== CYC1 (Cytochrome c1, heme protein, mitochondrial) in Bos taurus ==

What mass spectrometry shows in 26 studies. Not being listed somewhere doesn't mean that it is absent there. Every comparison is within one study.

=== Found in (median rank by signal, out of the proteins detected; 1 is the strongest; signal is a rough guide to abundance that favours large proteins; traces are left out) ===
granulosa cells [#290 of 4100 (1 study)]
sperm [#200 of 1700 (3 studies, 170 to 290)]
liver [#180 of 720 (1 study)]
cumulus cells [#340 of 2100 (1 study)]
peripheral blood lymphocytes [#340 of 1900 (1 study)]
kidney [#600 of 5200 (1 study)]
myoblasts [#670 of 4800 (1 study)]
corpus luteum [#410 of 1700 (1 study)]
longissimus thoracis muscle [#240 of 600 (1 study)]
cerebral cortex [#350 of 1200 (1 study)]
4-6 cell embryo [#450 of 1600 (1 study)]
soft palate epithelial cells (Bos taurus with Foot-and-mouth disease virus) [#650 of 2400 (1 study)]
skeletal muscle [#420 of 940 (1 study)]
rumen epithelium [#780 of 3000 (1 study)]
testis [#1100 of 4400 (1 study)]
embryo [#690 of 1700 (1 study)]
blastocyst [#780 of 2200 (2 studies, 580 to 980)]
8-12 cell embryo [#710 of 1600 (1 study)]
arcuate nucleus [#1200 of 4300 (1 study)]
anterior pituitary [#1300 of 3800 (1 study)]
MDBK cells (Bos taurus with Caprine alphaherpesvirus 1) [#1200 of 3100 (1 study)]
MDBK cells [#1300 of 3100 (1 study)]
endometrial epithelial cells [#960 of 1700 (1 study)]
milk somatic cells [#1000 of 1500 (1 study)]

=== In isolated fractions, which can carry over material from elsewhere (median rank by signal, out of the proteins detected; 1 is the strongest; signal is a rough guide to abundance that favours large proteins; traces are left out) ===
heart, mitochondria [#60 of 3500 (1 study)]
rod outer segments, membranes [#260 of 2900 (1 study)]